Title: Mus musculus Gal3st4 Galactose-3-O-sulfotransferase 4

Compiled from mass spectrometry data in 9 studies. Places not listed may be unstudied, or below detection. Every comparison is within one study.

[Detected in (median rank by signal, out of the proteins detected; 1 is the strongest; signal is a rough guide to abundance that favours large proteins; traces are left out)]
• pancreatic ductal adenocarcinoma xenograft (Homo sapiens with Mus musculus) | #250 of 2800 (1 study)
• adipose tissue | #420 of 6500 (1 study)
• IMG microglial cells | #1300 of 8100 (1 study)
• gonadal white adipocytes | #1600 of 7600 (1 study)
• stomach | #1800 of 7700 (1 study)
• microglia | #2600 of 6300 (3 studies, 2300 to 3300)
• intestine | #3400 of 8000 (1 study)

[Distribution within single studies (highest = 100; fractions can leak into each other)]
• microglia 100

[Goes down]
• ultrapure mitochondria isolated from liver of adult male C57BL/6N mice on a chow diet; IMT vs vehicle, both on a chow diet: 4.5-fold (n=3)
• ultrapure mitochondria isolated from liver of adult male C57BL/6N mice on a high-fat diet; IMT vs vehicle, both on a high-fat diet: 4.3-fold (n=3)